# 5'-nucleotidase (APZ42_022612) in Daphnia magna

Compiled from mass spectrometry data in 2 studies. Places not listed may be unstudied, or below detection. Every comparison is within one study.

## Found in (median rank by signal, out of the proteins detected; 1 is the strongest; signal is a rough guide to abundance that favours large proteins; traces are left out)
whole body	no. 510 of 4400 (1 study)
whole organism	no. 500 of 2300 (1 study)
gut	no. 2100 of 5000 (1 study)